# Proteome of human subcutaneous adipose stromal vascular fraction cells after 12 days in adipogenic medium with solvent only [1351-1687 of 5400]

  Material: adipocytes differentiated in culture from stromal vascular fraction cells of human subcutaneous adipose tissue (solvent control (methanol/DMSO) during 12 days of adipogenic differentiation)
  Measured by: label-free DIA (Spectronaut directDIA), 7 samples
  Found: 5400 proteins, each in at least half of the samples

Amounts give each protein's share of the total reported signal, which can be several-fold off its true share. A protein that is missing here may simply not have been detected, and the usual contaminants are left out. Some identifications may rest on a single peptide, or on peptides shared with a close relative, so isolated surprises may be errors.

| Rank | Symbol | Protein | Amount (ppm) | Detected in |
| --- | --- | --- | --- | --- |
| 1351 | PEF1 | Peflin | 110 | 7/7 |
| 1352 | RAB23 | Ras-related protein Rab-23 | 110 | 7/7 |
| 1353 | COPS2 | COP9 signalosome complex subunit 2 | 110 | 7/7 |
| 1354 | SRRT | Serrate RNA effector molecule homolog | 110 | 7/7 |
| 1355 | CPNE3 | Copine-3 | 110 | 7/7 |
| 1356 | GSTM3 | Glutathione S-transferase Mu 3 | 110 | 7/7 |
| 1357 | DCTN1 | Dynactin subunit 1 | 110 | 7/7 |
| 1358 | TRAPPC3 | Trafficking protein particle complex subunit 3 | 110 | 7/7 |
| 1359 | HMGCL | Hydroxymethylglutaryl-CoA lyase, mitochondrial | 110 | 7/7 |
| 1360 | PVR | Poliovirus receptor | 110 | 7/7 |
| 1361 | CTSA | Lysosomal protective protein | 110 | 7/7 |
| 1362 | CTPS1 | CTP synthase 1 | 100 | 7/7 |
| 1363 | GGT5 | Glutathione hydrolase 5 proenzyme | 100 | 7/7 |
| 1364 | TM9SF4 | Transmembrane 9 superfamily member 4 | 100 | 7/7 |
| 1365 | RAP1A | Ras-related protein Rap-1A | 100 | 7/7 |
| 1366 | SNRPA | U1 small nuclear ribonucleoprotein A | 100 | 7/7 |
| 1367 | PSMB9 | Proteasome subunit beta type-9 | 100 | 7/7 |
| 1368 | EMILIN1 | EMILIN-1 | 100 | 7/7 |
| 1369 | UGGT2 | UDP-glucose:glycoprotein glucosyltransferase 2 | 100 | 7/7 |
| 1370 | PRPF19 | Pre-mRNA-processing factor 19 | 100 | 7/7 |
| 1371 | TMED7 | Transmembrane emp24 domain-containing protein 7 | 100 | 7/7 |
| 1372 | ELOC | Elongin-C | 100 | 7/7 |
| 1373 | MAP4K4 | Mitogen-activated protein kinase kinase kinase kinase 4 | 100 | 7/7 |
| 1374 | RBX1 | E3 ubiquitin-protein ligase RBX1 | 100 | 7/7 |
| 1375 | PSMA2 | Proteasome subunit alpha type-2 | 100 | 7/7 |
| 1376 | CYBRD1 | Plasma membrane ascorbate-dependent reductase CYBRD1 | 100 | 7/7 |
| 1377 | ACOT7 | Cytosolic acyl coenzyme A thioester hydrolase | 100 | 7/7 |
| 1378 | LAMB2 | Laminin subunit beta-2 | 100 | 7/7 |
| 1379 | MECR | Enoyl-[acyl-carrier-protein] reductase, mitochondrial | 100 | 7/7 |
| 1380 | BDH2 | Dehydrogenase/reductase SDR family member 6 | 100 | 7/7 |
| 1381 | U2AF2 | Splicing factor U2AF 65 kDa subunit | 100 | 7/7 |
| 1382 | MANF | Mesencephalic astrocyte-derived neurotrophic factor | 100 | 7/7 |
| 1383 | PDAP1 | 28 kDa heat- and acid-stable phosphoprotein | 100 | 7/7 |
| 1384 | CHMP4B | Charged multivesicular body protein 4b | 100 | 7/7 |
| 1385 | NCSTN | Nicastrin | 100 | 7/7 |
| 1386 | GHITM | Growth hormone-inducible transmembrane protein | 100 | 7/7 |
| 1387 | LARP1 | La-related protein 1 | 100 | 7/7 |
| 1388 | DYNC1LI2 | Cytoplasmic dynein 1 light intermediate chain 2 | 100 | 7/7 |
| 1389 | RAD23A | UV excision repair protein RAD23 homolog A | 100 | 7/7 |
| 1390 | MXRA8 | Matrix remodeling-associated protein 8 | 100 | 7/7 |
| 1391 | DEPTOR | DEP domain-containing mTOR-interacting protein | 100 | 7/7 |
| 1392 | S100A16 | Protein S100-A16 | 100 | 7/7 |
| 1393 | PTPN11 | Tyrosine-protein phosphatase non-receptor type 11 | 100 | 7/7 |
| 1394 | SERBP1 | SERPINE1 mRNA-binding protein 1 | 100 | 7/7 |
| 1395 | CD34 | Hematopoietic progenitor cell antigen CD34 | 100 | 7/7 |
| 1396 | PTGR1 | Prostaglandin reductase 1 | 100 | 7/7 |
| 1397 | ABCF1 | ATP-binding cassette sub-family F member 1 | 100 | 7/7 |
| 1398 | TMOD3 | Tropomodulin-3 | 100 | 7/7 |
| 1399 | CUTA | Protein CutA | 100 | 7/7 |
| 1400 | SERPINE1 | Plasminogen activator inhibitor 1 | 100 | 7/7 |
| 1401 | RAP1GDS1 | Rap1 GTPase-GDP dissociation stimulator 1 | 100 | 7/7 |
| 1402 | TRPM4 | Transient receptor potential cation channel subfamily M member 4 | 100 | 7/7 |
| 1403 | PSMF1 | Proteasome inhibitor PI31 subunit | 100 | 7/7 |
| 1404 | MGST3 | Glutathione S-transferase 3, mitochondrial | 100 | 7/7 |
| 1405 | RABL6 | Rab-like protein 6 | 100 | 7/7 |
| 1406 | TIMP3 | Metalloproteinase inhibitor 3 | 99 | 7/7 |
| 1407 | ARL8B | ADP-ribosylation factor-like protein 8B | 99 | 7/7 |
| 1408 | KLC4 | Kinesin light chain 4 | 99 | 7/7 |
| 1409 | RBM39 | RNA-binding protein 39 | 99 | 7/7 |
| 1410 | IDE | Insulin-degrading enzyme | 99 | 7/7 |
| 1411 | LAMTOR3 | Ragulator complex protein LAMTOR3 | 99 | 7/7 |
| 1412 | TSPO | Translocator protein | 99 | 7/7 |
| 1413 | FAF2 | FAS-associated factor 2 | 99 | 7/7 |
| 1414 | SF3B2 | Splicing factor 3B subunit 2 | 99 | 7/7 |
| 1415 | UTRN | Utrophin | 99 | 7/7 |
| 1416 | RAB32 | Ras-related protein Rab-32 | 99 | 7/7 |
| 1417 | FABP3 | Fatty acid-binding protein, heart | 98 | 7/7 |
| 1418 | ETFA | Electron transfer flavoprotein subunit alpha, mitochondrial | 98 | 7/7 |
| 1419 | CCN1 | CCN family member 1 | 98 | 7/7 |
| 1420 | ANTXR2 | Anthrax toxin receptor 2 | 98 | 7/7 |
| 1421 | ECI1 | Enoyl-CoA delta isomerase 1, mitochondrial | 98 | 7/7 |
| 1422 | PREB | Guanine nucleotide-exchange factor SEC12 | 98 | 7/7 |
| 1423 | GPC4 | Glypican-4 | 98 | 7/7 |
| 1424 | TOP1 | DNA topoisomerase 1 | 97 | 7/7 |
| 1425 | G3BP1 | Ras GTPase-activating protein-binding protein 1 | 97 | 7/7 |
| 1426 | TFRC | Transferrin receptor protein 1 | 97 | 7/7 |
| 1427 | NSDHL | Sterol-4-alpha-carboxylate 3-dehydrogenase, decarboxylating | 97 | 7/7 |
| 1428 | LSM7 | U6 snRNA-associated Sm-like protein LSm7 | 97 | 7/7 |
| 1429 | PPP1R18 | Phostensin | 97 | 7/7 |
| 1430 | PTGES | Prostaglandin E synthase | 97 | 7/7 |
| 1431 | ATP6V1H | V-type proton ATPase subunit H | 97 | 7/7 |
| 1432 | TSG101 | Tumor susceptibility gene 101 protein | 97 | 7/7 |
| 1433 | TBCD | Tubulin-specific chaperone D | 97 | 7/7 |
| 1434 | FLOT1 | Flotillin-1 | 97 | 7/7 |
| 1435 | TMA7 | Translation machinery-associated protein 7 | 96 | 7/7 |
| 1436 | ISLR | Immunoglobulin superfamily containing leucine-rich repeat protein | 96 | 7/7 |
| 1437 | UQCRQ | Cytochrome b-c1 complex subunit 8 | 96 | 7/7 |
| 1438 | COPS3 | COP9 signalosome complex subunit 3 | 96 | 7/7 |
| 1439 | CORO2B | Coronin-2B | 96 | 7/7 |
| 1440 | RBBP9 | Serine hydrolase RBBP9 | 96 | 7/7 |
| 1441 | VPS4A | Vacuolar protein sorting-associated protein 4A | 96 | 7/7 |
| 1442 | PFDN5 | Prefoldin subunit 5 | 95 | 7/7 |
| 1443 | GNA13 | Guanine nucleotide-binding protein subunit alpha-13 | 95 | 7/7 |
| 1444 | COPS7A | COP9 signalosome complex subunit 7a | 95 | 7/7 |
| 1445 | CEPT1 | Choline/ethanolaminephosphotransferase 1 | 95 | 7/7 |
| 1446 | DPP4 | Dipeptidyl peptidase 4 | 95 | 7/7 |
| 1447 | SIRT7 | NAD-dependent protein deacetylase sirtuin-7 | 94 | 7/7 |
| 1448 | HACD3 | Very-long-chain (3R)-3-hydroxyacyl-CoA dehydratase 3 | 94 | 7/7 |
| 1449 | PFDN1 | Prefoldin subunit 1 | 94 | 7/7 |
| 1450 | KPNA6 | Importin subunit alpha-7 | 94 | 7/7 |
| 1451 | FAHD2A | Oxaloacetate tautomerase FAHD2A, mitochondrial | 94 | 7/7 |
| 1452 | DNAJB11 | DnaJ homolog subfamily B member 11 | 93 | 7/7 |
| 1453 | B2M | Beta-2-microglobulin | 93 | 7/7 |
| 1454 | XRN2 | 5'-3' exoribonuclease 2 | 93 | 7/7 |
| 1455 | AMOT | Angiomotin | 93 | 7/7 |
| 1456 | HNRNPH3 | Heterogeneous nuclear ribonucleoprotein H3 | 93 | 7/7 |
| 1457 | DRG1 | Developmentally-regulated GTP-binding protein 1 | 93 | 7/7 |
| 1458 | KYAT3 | Kynurenine--oxoglutarate transaminase 3 | 93 | 7/7 |
| 1459 | REEP5 | Receptor expression-enhancing protein 5 | 93 | 7/7 |
| 1460 | DHRS7 | Dehydrogenase/reductase SDR family member 7 | 93 | 7/7 |
| 1461 | CLPTM1 | Putative lipid scramblase CLPTM1 | 93 | 7/7 |
| 1462 | AHNAK2 | Protein AHNAK2 | 93 | 7/7 |
| 1463 | PECAM1 | Platelet endothelial cell adhesion molecule | 92 | 7/7 |
| 1464 | SERPINB9 | Serpin B9 | 92 | 7/7 |
| 1465 | BST1 | ADP-ribosyl cyclase/cyclic ADP-ribose hydrolase 2 | 92 | 7/7 |
| 1466 | SLC25A13 | Electrogenic aspartate/glutamate antiporter SLC25A13, mitochondrial | 92 | 7/7 |
| 1467 | MAPRE3 | Microtubule-associated protein RP/EB family member 3 | 92 | 7/7 |
| 1468 | CARM1 | Histone-arginine methyltransferase CARM1 | 92 | 7/7 |
| 1469 | RAI14 | Ankycorbin | 92 | 7/7 |
| 1470 | ANKFY1 | Rabankyrin-5 | 92 | 7/7 |
| 1471 | CUL3 | Cullin-3 | 92 | 7/7 |
| 1472 | AP1B1 | AP-1 complex subunit beta-1 | 92 | 7/7 |
| 1473 | SDSL | Serine dehydratase-like | 92 | 7/7 |
| 1474 | IDH3A | Isocitrate dehydrogenase [NAD] subunit alpha, mitochondrial | 92 | 7/7 |
| 1475 | UBA6 | Ubiquitin-like modifier-activating enzyme 6 | 91 | 7/7 |
| 1476 | CACYBP | Calcyclin-binding protein | 91 | 7/7 |
| 1477 | MTPN | Myotrophin | 91 | 7/7 |
| 1478 | IDUA | Alpha-L-iduronidase | 91 | 7/7 |
| 1479 | SNU13 | NHP2-like protein 1 | 91 | 7/7 |
| 1480 | PRMT1 | Protein arginine N-methyltransferase 1 | 91 | 7/7 |
| 1481 | ANP32B | Acidic leucine-rich nuclear phosphoprotein 32 family member B | 91 | 7/7 |
| 1482 | PITPNB | Phosphatidylinositol transfer protein beta isoform | 91 | 7/7 |
| 1483 | SERPINB1 | Leukocyte elastase inhibitor | 90 | 7/7 |
| 1484 | CD109 | CD109 antigen | 90 | 7/7 |
| 1485 | PRAF2 | PRA1 family protein 2 | 90 | 7/7 |
| 1486 | RRAGC | Ras-related GTP-binding protein C | 90 | 7/7 |
| 1487 | PSPH | Phosphoserine phosphatase | 90 | 7/7 |
| 1488 | COPS6 | COP9 signalosome complex subunit 6 | 90 | 7/7 |
| 1489 | OSTF1 | Osteoclast-stimulating factor 1 | 90 | 7/7 |
| 1490 | MARCKSL1 | MARCKS-related protein | 90 | 7/7 |
| 1491 | SLC16A3 | Monocarboxylate transporter 4 | 90 | 7/7 |
| 1492 | EIF4E | Eukaryotic translation initiation factor 4E | 90 | 7/7 |
| 1493 | TRNT1 | CCA tRNA nucleotidyltransferase 1, mitochondrial | 90 | 7/7 |
| 1494 | UNC45A | Protein unc-45 homolog A | 90 | 7/7 |
| 1495 | CAST | Calpastatin | 89 | 7/7 |
| 1496 | SLFN5 | Schlafen family member 5 | 89 | 7/7 |
| 1497 | PPM1F | Protein phosphatase 1F | 89 | 7/7 |
| 1498 | ARPP19 | cAMP-regulated phosphoprotein 19 | 89 | 6/7 |
| 1499 | ITGA3 | Integrin alpha-3 | 89 | 7/7 |
| 1500 | PRMT5 | Protein arginine N-methyltransferase 5 | 89 | 7/7 |
| 1501 | IFI16 | Gamma-interferon-inducible protein 16 | 89 | 7/7 |
| 1502 | SEC63 | Translocation protein SEC63 homolog | 89 | 7/7 |
| 1503 | ADSS2 | Adenylosuccinate synthetase isozyme 2 | 88 | 7/7 |
| 1504 | PSMD9 | 26S proteasome non-ATPase regulatory subunit 9 | 88 | 7/7 |
| 1505 | TMEM30A | Cell cycle control protein 50A | 88 | 7/7 |
| 1506 | PDXK | Pyridoxal kinase | 88 | 7/7 |
| 1507 | HNRNPUL1 | Heterogeneous nuclear ribonucleoprotein U-like protein 1 | 88 | 7/7 |
| 1508 | CAPG | Macrophage-capping protein | 88 | 7/7 |
| 1509 | COL14A1 | Collagen alpha-1(XIV) chain | 88 | 7/7 |
| 1510 | NOTCH3 | Neurogenic locus notch homolog protein 3 | 87 | 7/7 |
| 1511 | TCEAL3 | Transcription elongation factor A protein-like 3 | 87 | 7/7 |
| 1512 | METAP2 | Methionine aminopeptidase 2 | 87 | 7/7 |
| 1513 | SIPA1 | Signal-induced proliferation-associated protein 1 | 87 | 7/7 |
| 1514 | DNAJB4 | DnaJ homolog subfamily B member 4 | 87 | 7/7 |
| 1515 | NPTN | Neuroplastin | 87 | 7/7 |
| 1516 | CRYZ | Quinone oxidoreductase | 87 | 7/7 |
| 1517 | DDX21 | Nucleolar RNA helicase 2 | 87 | 7/7 |
| 1518 | TIAL1 | Nucleolysin TIAR | 87 | 7/7 |
| 1519 | UBE2Z | Ubiquitin-conjugating enzyme E2 Z | 87 | 7/7 |
| 1520 | GATD3B | Putative glutamine amidotransferase-like class 1 domain-containing protein 3B, mitochondrial | 87 | 7/7 |
| 1521 | TRIM72 | Tripartite motif-containing protein 72 | 87 | 7/7 |
| 1522 | CDC42EP1 | Cdc42 effector protein 1 | 87 | 7/7 |
| 1523 | HLA-B | HLA class I histocompatibility antigen, B alpha chain | 87 | 7/7 |
| 1524 | MPDU1 | Mannose-P-dolichol utilization defect 1 protein | 86 | 7/7 |
| 1525 | DNAJC3 | DnaJ homolog subfamily C member 3 | 86 | 7/7 |
| 1526 | VASP | Vasodilator-stimulated phosphoprotein | 86 | 7/7 |
| 1527 | DDX46 | Probable ATP-dependent RNA helicase DDX46 | 86 | 7/7 |
| 1528 | SLC17A5 | Sialin | 86 | 7/7 |
| 1529 | HS1BP3 | HCLS1-binding protein 3 | 86 | 7/7 |
| 1530 | ZMPSTE24 | CAAX prenyl protease 1 homolog | 86 | 7/7 |
| 1531 | NIPSNAP2 | Protein NipSnap homolog 2 | 86 | 7/7 |
| 1532 | DEF6 | Differentially expressed in FDCP 6 homolog | 86 | 7/7 |
| 1533 | GMPS | GMP synthase [glutamine-hydrolyzing] | 86 | 7/7 |
| 1534 | CYC1 | Cytochrome c1, heme protein, mitochondrial | 86 | 7/7 |
| 1535 | HSD17B11 | Estradiol 17-beta-dehydrogenase 11 | 86 | 7/7 |
| 1536 | MICAL3 | [F-actin]-monooxygenase MICAL3 | 86 | 7/7 |
| 1537 | TBCB | Tubulin-folding cofactor B | 86 | 7/7 |
| 1538 | SNRPA1 | U2 small nuclear ribonucleoprotein A' | 86 | 7/7 |
| 1539 | PPP1R13L | RelA-associated inhibitor | 86 | 7/7 |
| 1540 | AIFM1 | Apoptosis-inducing factor 1, mitochondrial | 85 | 7/7 |
| 1541 | POFUT2 | GDP-fucose protein O-fucosyltransferase 2 | 85 | 7/7 |
| 1542 | SLC16A1 | Monocarboxylate transporter 1 | 85 | 7/7 |
| 1543 | SSR3 | Translocon-associated protein subunit gamma | 85 | 7/7 |
| 1544 | EIF2A | Eukaryotic translation initiation factor 2A | 85 | 7/7 |
| 1545 | DTYMK | Thymidylate kinase | 85 | 7/7 |
| 1546 | TOLLIP | Toll-interacting protein | 85 | 7/7 |
| 1547 | TRPV2 | Transient receptor potential cation channel subfamily V member 2 | 85 | 7/7 |
| 1548 | U2AF1 | Splicing factor U2AF 35 kDa subunit | 85 | 7/7 |
| 1549 | EXOC4 | Exocyst complex component 4 | 85 | 7/7 |
| 1550 | TRIQK | Triple QxxK/R motif-containing protein | 85 | 7/7 |
| 1551 | UCHL3 | Ubiquitin carboxyl-terminal hydrolase isozyme L3 | 85 | 7/7 |
| 1552 | ACAT1 | Acetyl-CoA acetyltransferase, mitochondrial | 85 | 7/7 |
| 1553 | ATP5F1E | ATP synthase F(1) complex subunit epsilon, mitochondrial | 85 | 7/7 |
| 1554 | PURA | Transcriptional activator protein Pur-alpha | 85 | 7/7 |
| 1555 | ATP13A1 | Endoplasmic reticulum transmembrane helix translocase | 85 | 7/7 |
| 1556 | NRDC | Nardilysin | 84 | 7/7 |
| 1557 | SEC24A | Protein transport protein Sec24A | 84 | 7/7 |
| 1558 | LYPLA1 | Acyl-protein thioesterase 1 | 84 | 7/7 |
| 1559 | GBF1 | Golgi-specific brefeldin A-resistance guanine nucleotide exchange factor 1 | 84 | 7/7 |
| 1560 | ALDH1L1 | Cytosolic 10-formyltetrahydrofolate dehydrogenase | 84 | 7/7 |
| 1561 | SRRM2 | Serine/arginine repetitive matrix protein 2 | 84 | 7/7 |
| 1562 | PTBP2 | Polypyrimidine tract-binding protein 2 | 84 | 7/7 |
| 1563 | LSM6 | U6 snRNA-associated Sm-like protein LSm6 | 84 | 7/7 |
| 1564 | SGSH | N-sulphoglucosamine sulphohydrolase | 84 | 7/7 |
| 1565 | ERBB3 | Receptor tyrosine-protein kinase erbB-3 | 84 | 7/7 |
| 1566 | RELA | Transcription factor p65 | 84 | 7/7 |
| 1567 | CYP51A1 | Lanosterol 14-alpha demethylase | 84 | 7/7 |
| 1568 | CCDC80 | Coiled-coil domain-containing protein 80 | 84 | 7/7 |
| 1569 | MDP1 | Magnesium-dependent phosphatase 1 | 84 | 7/7 |
| 1570 | CPOX | Oxygen-dependent coproporphyrinogen-III oxidase, mitochondrial | 84 | 7/7 |
| 1571 | AKR1C3 | Aldo-keto reductase family 1 member C3 | 84 | 7/7 |
| 1572 | EPHB2 | Ephrin type-B receptor 2 | 84 | 7/7 |
| 1573 | SRPRA | Signal recognition particle receptor subunit alpha | 84 | 7/7 |
| 1574 | NENF | Neudesin | 83 | 7/7 |
| 1575 | RALY | RNA-binding protein Raly | 83 | 7/7 |
| 1576 | NT5C2 | Cytosolic purine 5'-nucleotidase | 83 | 7/7 |
| 1577 | APPL2 | DCC-interacting protein 13-beta | 83 | 7/7 |
| 1578 | ETF1 | Eukaryotic peptide chain release factor subunit 1 | 83 | 7/7 |
| 1579 | GUSB | Beta-glucuronidase | 83 | 7/7 |
| 1580 | GSTM1 | Glutathione S-transferase Mu 1 | 83 | 7/7 |
| 1581 | GOLGA3 | Golgin subfamily A member 3 | 83 | 7/7 |
| 1582 | H1-3 | Histone H1.3 | 83 | 7/7 |
| 1583 | GNPDA1 | Glucosamine-6-phosphate deaminase 1 | 83 | 7/7 |
| 1584 | RAB9A | Ras-related protein Rab-9A | 83 | 7/7 |
| 1585 | TNS3 | Tensin-3 | 83 | 7/7 |
| 1586 | RAB22A | Ras-related protein Rab-22A | 83 | 7/7 |
| 1587 | INF2 | Inverted formin-2 | 83 | 7/7 |
| 1588 | MPRIP | Myosin phosphatase Rho-interacting protein | 83 | 7/7 |
| 1589 | ACOT9 | Acyl-coenzyme A thioesterase 9, mitochondrial | 82 | 7/7 |
| 1590 | ATXN10 | Ataxin-10 | 82 | 7/7 |
| 1591 | MYO1D | Unconventional myosin-Id | 82 | 7/7 |
| 1592 | CASP3 | Caspase-3 | 82 | 7/7 |
| 1593 | NOP58 | Nucleolar protein 58 | 82 | 7/7 |
| 1594 | FAH | Fumarylacetoacetase | 82 | 7/7 |
| 1595 | ABI1 | Abl interactor 1 | 82 | 7/7 |
| 1596 | OSBPL8 | Oxysterol-binding protein-related protein 8 | 82 | 7/7 |
| 1597 | RBM4 | RNA-binding protein 4 | 82 | 7/7 |
| 1598 | MSRB3 | Methionine-R-sulfoxide reductase B3 | 82 | 7/7 |
| 1599 | RSL1D1 | Ribosomal L1 domain-containing protein 1 | 82 | 7/7 |
| 1600 | KPNA3 | Importin subunit alpha-4 | 81 | 7/7 |
| 1601 | TOMM40 | Mitochondrial import receptor subunit TOM40 homolog | 81 | 7/7 |
| 1602 | RAP2A | Ras-related protein Rap-2a | 81 | 7/7 |
| 1603 | DHRS7B | Dehydrogenase/reductase SDR family member 7B | 81 | 7/7 |
| 1604 | ALYREF | THO complex subunit 4 | 81 | 7/7 |
| 1605 | GPD2 | Glycerol-3-phosphate dehydrogenase, mitochondrial | 81 | 7/7 |
| 1606 | MAVS | Mitochondrial antiviral-signaling protein | 81 | 7/7 |
| 1607 | RDH11 | Retinol dehydrogenase 11 | 81 | 7/7 |
| 1608 | CPT1A | Carnitine O-palmitoyltransferase 1, liver isoform | 81 | 7/7 |
| 1609 | UQCRB | Cytochrome b-c1 complex subunit 7 | 81 | 7/7 |
| 1610 | PARVB | Beta-parvin | 81 | 7/7 |
| 1611 | ACOT13 | Acyl-coenzyme A thioesterase 13 | 80 | 7/7 |
| 1612 | CD81 | CD81 antigen | 80 | 7/7 |
| 1613 | BTF3 | Transcription factor BTF3 | 80 | 7/7 |
| 1614 | FXR2 | RNA-binding protein FXR2 | 80 | 7/7 |
| 1615 | CHMP1A | Charged multivesicular body protein 1a | 80 | 7/7 |
| 1616 | RPS27 | Small ribosomal subunit protein eS27 | 80 | 7/7 |
| 1617 | SMTN | Smoothelin | 80 | 7/7 |
| 1618 | PTK2 | Focal adhesion kinase 1 | 80 | 7/7 |
| 1619 | CES1 | Liver carboxylesterase 1 | 80 | 7/7 |
| 1620 | HIP1 | Huntingtin-interacting protein 1 | 79 | 7/7 |
| 1621 | DCTN4 | Dynactin subunit 4 | 79 | 7/7 |
| 1622 | UAP1L1 | UDP-N-acetylhexosamine pyrophosphorylase-like protein 1 | 79 | 7/7 |
| 1623 | LIMS1 | LIM and senescent cell antigen-like-containing domain protein 1 | 79 | 7/7 |
| 1624 | ADPRS | ADP-ribosylhydrolase ARH3 | 79 | 7/7 |
| 1625 | GAPVD1 | GTPase-activating protein and VPS9 domain-containing protein 1 | 79 | 7/7 |
| 1626 | HOOK3 | Protein Hook homolog 3 | 79 | 7/7 |
| 1627 | DYNLL2 | Dynein light chain 2, cytoplasmic | 79 | 7/7 |
| 1628 | KPNA2 | Importin subunit alpha-1 | 79 | 7/7 |
| 1629 | SLC25A4 | ADP/ATP translocase 1 | 79 | 7/7 |
| 1630 | PYCR1 | Pyrroline-5-carboxylate reductase 1, mitochondrial | 79 | 7/7 |
| 1631 | CSK | Tyrosine-protein kinase CSK | 79 | 7/7 |
| 1632 | PTPN1 | Tyrosine-protein phosphatase non-receptor type 1 | 79 | 7/7 |
| 1633 | TBL2 | Transducin beta-like protein 2 | 79 | 7/7 |
| 1634 | GABARAPL2 | Gamma-aminobutyric acid receptor-associated protein-like 2 | 78 | 7/7 |
| 1635 | IER3IP1 | Immediate early response 3-interacting protein 1 | 78 | 7/7 |
| 1636 | ADK | Adenosine kinase | 78 | 7/7 |
| 1637 | UNC80 | Protein unc-80 homolog | 78 | 7/7 |
| 1638 | NMT1 | Glycylpeptide N-tetradecanoyltransferase 1 | 78 | 7/7 |
| 1639 | GORASP2 | Golgi reassembly-stacking protein 2 | 78 | 7/7 |
| 1640 | NUP93 | Nuclear pore complex protein Nup93 | 78 | 7/7 |
| 1641 | PPME1 | Protein phosphatase methylesterase 1 | 78 | 7/7 |
| 1642 | FKBP14 | Peptidyl-prolyl cis-trans isomerase FKBP14 | 78 | 7/7 |
| 1643 | STXBP5 | Syntaxin-binding protein 5 | 78 | 7/7 |
| 1644 | CCS | Copper chaperone for superoxide dismutase | 78 | 7/7 |
| 1645 | CHMP1B | Charged multivesicular body protein 1b | 78 | 7/7 |
| 1646 | NUDT21 | Cleavage and polyadenylation specificity factor subunit 5 | 78 | 7/7 |
| 1647 | ECPAS | Proteasome adapter and scaffold protein ECM29 | 78 | 7/7 |
| 1648 | EFHD2 | EF-hand domain-containing protein D2 | 77 | 7/7 |
| 1649 | DNAJB1 | DnaJ homolog subfamily B member 1 | 77 | 7/7 |
| 1650 | YIPF5 | Protein YIPF5 | 77 | 7/7 |
| 1651 | HEATR5A | HEAT repeat-containing protein 5A | 77 | 7/7 |
| 1652 | NEK9 | Serine/threonine-protein kinase Nek9 | 77 | 7/7 |
| 1653 | FAM3C | Protein FAM3C | 77 | 7/7 |
| 1654 | HMOX2 | Heme oxygenase 2 | 77 | 7/7 |
| 1655 | PSMD10 | 26S proteasome non-ATPase regulatory subunit 10 | 77 | 7/7 |
| 1656 | UBQLN1 | Ubiquilin-1 | 77 | 7/7 |
| 1657 | MOV10 | Helicase MOV-10 | 77 | 7/7 |
| 1658 | RPS29 | Small ribosomal subunit protein uS14 | 77 | 7/7 |
| 1659 | NDUFS7 | NADH dehydrogenase [ubiquinone] iron-sulfur protein 7, mitochondrial | 77 | 7/7 |
| 1660 | UBR4 | E3 ubiquitin-protein ligase UBR4 | 77 | 7/7 |
| 1661 | ARFIP1 | Arfaptin-1 | 77 | 7/7 |
| 1662 | KIAA1755 | Uncharacterized protein KIAA1755 | 77 | 7/7 |
| 1663 | MTHFD1L | Monofunctional C1-tetrahydrofolate synthase, mitochondrial | 76 | 7/7 |
| 1664 | PLXNB2 | Plexin-B2 | 76 | 7/7 |
| 1665 | QDPR | Dihydropteridine reductase | 76 | 7/7 |
| 1666 | CKB | Creatine kinase B-type | 76 | 7/7 |
| 1667 | COL16A1 | Collagen alpha-1(XVI) chain | 76 | 7/7 |
| 1668 | DKC1 | H/ACA ribonucleoprotein complex subunit DKC1 | 76 | 7/7 |
| 1669 | TPP2 | Tripeptidyl-peptidase 2 | 76 | 7/7 |
| 1670 | VTI1B | Vesicle transport through interaction with t-SNAREs homolog 1B | 76 | 7/7 |
| 1671 | TIA1 | Cytotoxic granule associated RNA binding protein TIA1 | 76 | 7/7 |
| 1672 | ADAR | Double-stranded RNA-specific adenosine deaminase | 76 | 7/7 |
| 1673 | SLC25A25 | Mitochondrial adenyl nucleotide antiporter SLC25A25 | 76 | 7/7 |
| 1674 | CYRIB | CYFIP-related Rac1 interactor B | 76 | 7/7 |
| 1675 | HAGH | Hydroxyacylglutathione hydrolase, mitochondrial | 76 | 7/7 |
| 1676 | MARS1 | Methionine--tRNA ligase, cytoplasmic | 76 | 7/7 |
| 1677 | TOMM70 | Mitochondrial import receptor subunit TOM70 | 76 | 7/7 |
| 1678 | ARMCX3 | Armadillo repeat-containing X-linked protein 3 | 76 | 7/7 |
| 1679 | MOB1B | MOB kinase activator 1B | 76 | 7/7 |
| 1680 | EMC3 | ER membrane protein complex subunit 3 | 75 | 7/7 |
| 1681 | CHP1 | Calcineurin B homologous protein 1 | 75 | 7/7 |
| 1682 | UBA3 | NEDD8-activating enzyme E1 catalytic subunit | 75 | 7/7 |
| 1683 | PABPN1 | Polyadenylate-binding protein 2 | 75 | 7/7 |
| 1684 | PLIN2 | Perilipin-2 | 75 | 7/7 |
| 1685 | RRAS2 | Ras-related protein R-Ras2 | 75 | 7/7 |
| 1686 | ACAD9 | Complex I assembly factor ACAD9, mitochondrial | 75 | 7/7 |
| 1687 | RAB35 | Ras-related protein Rab-35 | 75 | 7/7 |